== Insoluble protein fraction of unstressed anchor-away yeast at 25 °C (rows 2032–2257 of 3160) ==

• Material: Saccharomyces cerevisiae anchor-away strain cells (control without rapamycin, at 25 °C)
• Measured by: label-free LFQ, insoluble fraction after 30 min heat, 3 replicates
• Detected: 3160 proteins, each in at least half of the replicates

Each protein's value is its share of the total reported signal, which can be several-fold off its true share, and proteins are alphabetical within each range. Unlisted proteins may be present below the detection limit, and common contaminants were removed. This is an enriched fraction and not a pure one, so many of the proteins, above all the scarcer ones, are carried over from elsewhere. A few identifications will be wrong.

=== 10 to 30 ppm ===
Alcohol dehydrogenase 2 (ADH2): annotated in: cytoplasm; Protein AIR1 (AIR1): annotated in: cytoplasm and nucleus; UDP-N-acetylglucosamine transferase subunit ALG13 (ALG13): annotated in: endoplasmic reticulum; Actin patches distal protein 1 (APD1): annotated in: cytoplasm and nucleus; Actin-related protein 2/3 complex subunit 5 (ARC15): annotated in: cytoplasm and cytoskeleton; Phospho-2-dehydro-3-deoxyheptonate aldolase, phenylalanine-inhibited (ARO3); Actin-related protein 4 (ARP4): annotated in: nucleus; Histone chaperone ASF1 (ASF1): annotated in: nucleus; Protein AST1 (AST1): annotated in: cell membrane and membrane raft; Arginyl-tRNA--protein transferase 1 (ATE1): annotated in: cytoplasm; Autophagy-related protein 21 (ATG21): annotated in: cytoplasm and vacuole; Valine amino-acid permease (BAP3): annotated in: membrane; SRR1-like protein BER1 (BER1): annotated in: cytoplasm and cytoskeleton; Ubiquitin ligase-binding protein BUL1 (BUL1): annotated in: cytoplasm; Carnitine O-acetyltransferase, mitochondrial (CAT2): annotated in: mitochondrion and peroxisome; Cell division control protein 24 (CDC24); EKC/KEOPS complex subunit CGI121 (CGI121): annotated in: nucleus and chromosome; Clathrin light chain (CLC1): annotated in: cytoplasmic vesicle membrane and membrane; mRNA cleavage and polyadenylation factor CLP1 (CLP1): annotated in: nucleus; Conserved oligomeric Golgi complex subunit 3 (COG3): annotated in: Golgi; Conserved oligomeric Golgi complex subunit 4 (COG4): annotated in: Golgi; 4-hydroxybenzoate polyprenyltransferase, mitochondrial (COQ2): annotated in: mitochondrion; Peptidyl-prolyl cis-trans isomerase CYP8 (CPR8).
Calcium permeable stress-gated cation channel 1 (CSC1): annotated in: membrane; Monopolin complex subunit CSM1 (CSM1): annotated in: nucleus and nucleolus; Chromosome transmission fidelity protein 18 (CTF18): annotated in: nucleus; Ataxin-10 homolog (CTR86): annotated in: cytoplasm; Endochitinase (CTS1): annotated in: secreted and cell wall; RQC trigger complex subunit CUE3 (CUE3): annotated in: cytoplasm; CDC48-associated ubiquitin-like/zinc finger protein 1 (CUZ1): annotated in: cytoplasm and nucleus; Mannosyl-oligosaccharide glucosidase (CWH41): annotated in: endoplasmic reticulum; Cell cycle protein kinase DBF2 (DBF2): annotated in: cytoplasm and cytoskeleton; Deoxycytidylate deaminase (DCD1); DOCK-like protein 1 (DCK1): annotated in: cytoplasm and mitochondrion; Phosphatase DCR2 (DCR2): annotated in: cytoplasm; Diacylglycerol O-acyltransferase 1 (DGA1): annotated in: lipid droplet and endoplasmic reticulum; D-2-hydroxyglutarate--pyruvate transhydrogenase DLD2 (DLD2): annotated in: mitochondrion; E3 ubiquitin-protein ligase DMA1 (DMA1): annotated in: cytoplasm; 2-(3-amino-3-carboxypropyl)histidine synthase subunit 2 (DPH2): annotated in: cytoplasm; DSC E3 ubiquitin ligase complex subunit 3 (DSC3): annotated in: endoplasmic reticulum; D-aminoacyl-tRNA deacylase (DTD1): annotated in: cytoplasm; Protein ECM25 (ECM25): annotated in: cytoplasm; Epsin-1 (ENT1): annotated in: cytoplasm and membrane; Epsin-3 (ENT3): annotated in: cytoplasm and Golgi; Enhancer of polycomb-like protein 1 (EPL1): annotated in: nucleus; Choline/ethanolaminephosphotransferase 1 (EPT1): annotated in: Golgi.
Phosphomevalonate kinase (ERG8): annotated in: cytoplasm; Protein ERP3 (ERP3): annotated in: endoplasmic reticulum; Exocyst complex component EXO70 (EXO70): annotated in: cytoplasmic vesicle and secretory vesicle; ATP-dependent RNA helicase FAL1 (FAL1): annotated in: nucleus and nucleolus; FKBP12-associated protein 1 (FAP1): annotated in: cytoplasm and nucleus; Pre-mRNA polyadenylation factor FIP1 (FIP1): annotated in: nucleus; Fork head protein homolog 2 (FKH2): annotated in: nucleus and cytoplasm; Glycerol uptake/efflux facilitator protein (FPS1): annotated in: membrane; Iron transporter FTH1 (FTH1): annotated in: vacuole; Protein FUN14 (FUN14): annotated in: membrane; GRASP65 homolog protein 1 (GRH1): annotated in: cytoplasm and Golgi; Glucosidase 2 subunit beta (GTB1): annotated in: endoplasmic reticulum; Histone acetyltransferase type B catalytic subunit (HAT1): annotated in: cytoplasm and nucleus; Protoporphyrinogen oxidase (HEM14): annotated in: mitochondrion; Protein HIR2 (HIR2): annotated in: nucleus and chromosome; Histone transcription regulator 3 (HIR3): annotated in: nucleus and chromosome; ERAD-associated E3 ubiquitin-protein ligase component HRD3 (HRD3): annotated in: endoplasmic reticulum; Low-affinity glucose transporter HXT4 (HXT4): annotated in: cell membrane; Ino eighty subunit 1 (IES1): annotated in: nucleus; Elongator complex protein 5 (IKI1): annotated in: cytoplasm and nucleus; Inclusion body clearance protein IML2 (IML2): annotated in: cytoplasm and nucleus; ISWI one complex protein 2 (IOC2): annotated in: nucleus; Inositolphosphotransferase 1 (IPT1): annotated in: Golgi.
Serine/threonine-protein kinase/endoribonuclease IRE1 (IRE1): annotated in: endoplasmic reticulum; Importin beta-like protein KAP120 (KAP120): annotated in: cytoplasm and nucleus; Importin beta-like protein KAP122 (KAP122): annotated in: nucleus; Killer toxin-resistance protein 5 (KRE5): annotated in: endoplasmic reticulum; Protein-toxin resistance protein KTD1 (KTD1): annotated in: vacuole and Golgi; Long chronological lifespan protein 2 (LCL2); Endoplasmic reticulum junction formation protein lunapark (LNP1): annotated in: endoplasmic reticulum; Phospholipid:diacylglycerol acyltransferase (LRO1): annotated in: endoplasmic reticulum and nucleus; Protein LTV1 (LTV1): annotated in: nucleus and cytoplasm; N-alpha-acetyltransferase 35, NatC auxiliary subunit (MAK10): annotated in: cytoplasm; N-alpha-acetyltransferase 30 (MAK3): annotated in: cytoplasm and nucleus; Mitochondrial-processing peptidase subunit beta (MAS1): annotated in: mitochondrion; Probable transporter MCH4 (MCH4): annotated in: membrane; ABC1 family protein MCP2 (MCP2): annotated in: mitochondrion; ATP-dependent permease MDL1, mitochondrial (MDL1): annotated in: mitochondrion; Mediator of RNA polymerase II transcription subunit 1 (MED1): annotated in: nucleus; DNA repair/transcription protein MET18/MMS19 (MET18): annotated in: nucleus; THO complex subunit MFT1 (MFT1): annotated in: nucleus; MICOS complex subunit MIC12 (MIC12): annotated in: mitochondrion; Aspartic proteinase MKC7 (MKC7): annotated in: cell membrane; Protein MLP2 (MLP2): annotated in: nucleus and cytoplasm; Putative endoplasmic reticulum mannosidase MNL2 (MNL2): annotated in: endoplasmic reticulum; Mannosyltransferase regulator 4 (MNN4): annotated in: Golgi.
Spindle pole body assembly component MPS3 (MPS3): annotated in: nucleus and cytoplasm; Small ribosomal subunit protein bS21m (MRP21): annotated in: mitochondrion; Small ribosomal subunit protein bS1m (MRP51): annotated in: mitochondrion; Large ribosomal subunit protein uL16m (MRPL16): annotated in: mitochondrion; Large ribosomal subunit protein mL41 (MRPL27): annotated in: mitochondrion; Large ribosomal subunit protein mL54 (MRPL37): annotated in: mitochondrion; Large ribosomal subunit protein bL33m (MRPL39): annotated in: mitochondrion; Small ribosomal subunit protein bS16m (MRPS16): annotated in: mitochondrion; MIOREX complex component 12 (MRX12): annotated in: mitochondrion; DNA mismatch repair protein MSH6 (MSH6): annotated in: nucleus; Myosin-3 (MYO3): annotated in: cytoplasm and cytoskeleton; External NADH-ubiquinone oxidoreductase 2, mitochondrial (NDE2): annotated in: mitochondrion; NifU-like protein, mitochondrial (NFU1): annotated in: mitochondrion; Ectonucleotide pyrophosphatase/phosphodiesterase 1 (NPP1): annotated in: membrane; Protein NRD1 (NRD1): annotated in: nucleus; Mediator of RNA polymerase II transcription subunit 10 (NUT2): annotated in: nucleus; Transcriptional repressor OPI1 (OPI1): annotated in: endoplasmic reticulum and nucleus; Origin recognition complex subunit 1 (ORC1): annotated in: nucleus; OTU domain-containing protein 2 (OTU2); Prefoldin subunit 3 (PAC10); Flavin prenyltransferase PAD1, mitochondrial (PAD1): annotated in: mitochondrion; Protein PAR32 (PAR32): annotated in: cytoplasm; Protein PBN1 (PBN1): annotated in: endoplasmic reticulum.
Phosphoenolpyruvate carboxykinase (ATP) (PCK1); Pyridoxamine 5'-phosphate oxidase (PDX3): annotated in: mitochondrion; Vacuolar membrane protein PEP3 (PEP3): annotated in: vacuole; E3 ubiquitin-protein ligase PEP5 (PEP5): annotated in: vacuole; Putative mitochondrial carrier protein PET8 (PET8): annotated in: mitochondrion; Peroxisome assembly protein 12 (PEX12): annotated in: peroxisome; Peroxisomal membrane protein PEX31 (PEX31): annotated in: peroxisome; Phosphate system positive regulatory protein PHO81 (PHO81): annotated in: cytoplasm and nucleus; [PSI+] induction protein 2 (PIN2): annotated in: membrane; Purine nucleoside phosphorylase (PNP1); Protein PNS1 (PNS1): annotated in: cell membrane; FACT complex subunit POB3 (POB3): annotated in: nucleus and chromosome; Ribonuclease P/MRP protein subunit POP5 (POP5): annotated in: cytoplasm and nucleus; Ribonucleases P/MRP protein subunit POP6 (POP6): annotated in: nucleus; Non-selective voltage-gated ion channel 2 (POR2): annotated in: mitochondrion; Pheromone-regulated membrane protein 8 (PRM8/PRM9): annotated in: membrane and endoplasmic reticulum; Serine/threonine-protein kinase PSK1 (PSK1): annotated in: cytoplasm; Protein phosphatase 2C homolog 4 (PTC4); DNA repair protein RAD50 (RAD50): annotated in: nucleus and chromosome; Trans-acting factor D (RAF1); Bud site selection protein RAX1 (RAX1): annotated in: cell membrane and bud neck; Serine/threonine-protein kinase RCK2 (RCK2): annotated in: cytoplasm; Protein RCR1 (RCR1): annotated in: endoplasmic reticulum.
Rho GDP-dissociation inhibitor (RDI1): annotated in: cytoplasm; Replication factor A protein 2 (RFA2): annotated in: nucleus; Rho-type GTPase-activating protein 2 (RGA2); Rho-GTPase-activating protein RGD2 (RGD2); Ribosomal lysine N-methyltransferase 4 (RKM4): annotated in: nucleus; Large ribosomal subunit protein uL2m (RML2): annotated in: mitochondrion; Protein ROD1 (ROD1): annotated in: membrane; RHO1 GDP-GTP exchange protein 2 (ROM2); DNA-directed RNA polymerase III subunit RPC10 (RPC11): annotated in: nucleus and nucleolus; DNA-directed RNA polymerase III subunit RPC9 (RPC17): annotated in: nucleus; DNA-directed RNA polymerase III subunit RPC7 (RPC31): annotated in: nucleus; Ribonuclease P protein component, mitochondrial (RPM2): annotated in: mitochondrion; Chromatin structure-remodeling complex subunit RSC1 (RSC1): annotated in: nucleus; Small ribosomal subunit protein uS10m (RSM10): annotated in: mitochondrion; Ribosome assembly protein RSM22, mitochondrial (RSM22): annotated in: mitochondrion; GTPase-activating protein SAC7 (SAC7): annotated in: cytoplasm and cytoskeleton; SIT4-associating protein SAP185 (SAP185); Protein SCO2, mitochondrial (SCO2): annotated in: mitochondrion; Acyl-coenzyme A diphosphatase SCS3 (SCS3): annotated in: endoplasmic reticulum; Probable family 17 glucosidase SCW10 (SCW10): annotated in: secreted and cell wall; Protein phosphatase 1 regulatory subunit SDS22 (SDS22): annotated in: nucleus; SEH-associated protein 4 (SEA4): annotated in: cytoplasm and vacuole; Protein transport protein SEC20 (SEC20): annotated in: endoplasmic reticulum.
Protein transport protein SEC39 (SEC39): annotated in: endoplasmic reticulum; Phosphoserine phosphatase (SER2); Protein SIP5 (SIP5): annotated in: cytoplasm; Suppressor of lethality of KEX2 GAS1 double null mutant protein 1 (SKG1): annotated in: cell membrane and bud membrane; Protein SKG3 (SKG3): annotated in: cytoplasm and bud neck; Beta-glucan synthesis-associated protein SKN1 (SKN1): annotated in: membrane; Small nuclear ribonucleoprotein Sm D1 (SMD1): annotated in: nucleus and cytoplasm; Kinesin-related protein SMY1 (SMY1): annotated in: cytoplasm and cytoskeleton; SAGA complex subunit SPT3 (SPT3): annotated in: nucleus and cytoplasm; Mediator of RNA polymerase II transcription subunit 12 (SRB8): annotated in: nucleus; Heat shock protein homolog SSE2 (SSE2); MAP kinase kinase kinase SSK2 (SSK2); General transcription and DNA repair factor IIH subunit SSL1 (SSL1): annotated in: nucleus; A-factor-processing enzyme (STE23): annotated in: membrane; Pheromone a factor receptor (STE3): annotated in: membrane; Protein STU2 (STU2): annotated in: cytoplasm and cytoskeleton; Mannosyl phosphorylinositol ceramide synthase SUR1 (SUR1): annotated in: membrane; ATP-dependent RNA helicase SUV3, mitochondrial (SUV3): annotated in: mitochondrion; Protein SYG1 (SYG1): annotated in: cell membrane; Cell division cycle protein CDT1 (TAH11): annotated in: cytoplasm and nucleus; NADPH-dependent diflavin oxidoreductase 1 (TAH18): annotated in: cytoplasm and mitochondrion; Transcription initiation factor IIE subunit beta (TFA2): annotated in: nucleus; General transcription and DNA repair factor IIH subunit TFB2 (TFB2): annotated in: nucleus.
Transcription initiation factor IIF subunit beta (TFG2): annotated in: nucleus; Triacylglycerol lipase 4 (TGL4): annotated in: lipid droplet; Triacylglycerol lipase 5 (TGL5): annotated in: lipid droplet; Transmembrane 9 superfamily member 3 (TMN3): annotated in: Golgi; Transcription initiation factor IIA large subunit (TOA1): annotated in: cytoplasm and nucleus; Tropomyosin-2 (TPM2): annotated in: cytoplasm and cytoskeleton; tRNA ligase (TRL1); tRNA (guanine-N(7)-)-methyltransferase non-catalytic subunit TRM82 (TRM82): annotated in: nucleus; Anthranilate phosphoribosyltransferase (TRP4); Trafficking protein particle complex II-specific subunit 65 (TRS65): annotated in: cytoplasm and Golgi; Golgi apparatus membrane protein TVP23 (TVP23): annotated in: Golgi; Ubiquitin-conjugating enzyme E2 4 (UBC4); Ubiquitin carboxyl-terminal hydrolase 13 (UBP13); Ubiquitin carboxyl-terminal hydrolase 2 (UBP2); UBX domain-containing protein 7 (UBX7): annotated in: endoplasmic reticulum; Ribosome biogenesis protein UTP30 (UTP30): annotated in: nucleus and nucleolus; Transcription factor VHR1 (VHR1): annotated in: cytoplasm and nucleus; GID complex subunit 1 (VID30): annotated in: nucleus and cytoplasm; Vacuolar protein sorting-associated protein 72 (VPS72): annotated in: nucleus; Verprolin (VRP1): annotated in: cytoplasm and cytoskeleton; VPS10 homolog 2 (VTH2/VTH1): annotated in: Golgi; Protein WHI4 (WHI4): annotated in: cytoplasm; Uncharacterized protein YBL086C (YBL086C).
Uncharacterized protein YCR043C (YCR043C); Ankyrin repeat-containing protein YCR051W (YCR051W); Sterol esterase 1 (YEH1): annotated in: lipid droplet and membrane; Putative uncharacterized oxidoreductase YGL039W (YGL039W); Uncharacterized protein YHR097C (YHR097C): annotated in: cytoplasm and nucleus; LOG family protein YJL055W (YJL055W); Probable pseudouridine-5'-phosphatase YKL033W-A (YKL033W-A); Uncharacterized protein YKL187C (YKL187C): annotated in: mitochondrion; Uncharacterized protein YLR179C (YLR179C); Uncharacterized membrane protein YML131W (YML131W): annotated in: membrane; Uncharacterized protein YMR178W (YMR178W); Uncharacterized membrane protein YMR253C (YMR253C): annotated in: membrane; Alpha-ketoglutarate dehydrogenase subunit 4, mitochondrial (YMR31): annotated in: mitochondrion; Uncharacterized membrane glycoprotein YNR066C (YNR066C): annotated in: membrane; Broad-specificity phosphatase YOR283W (YOR283W): annotated in: cytoplasm and nucleus; Uncharacterized TLC domain-containing protein YPR114W (YPR114W): annotated in: endoplasmic reticulum; Aspartic proteinase 3 (YPS1): annotated in: cell membrane; GTP-binding protein YPT10 (YPT10): annotated in: cell membrane and vesicle; Calcium channel YVC1 (YVC1): annotated in: vacuole.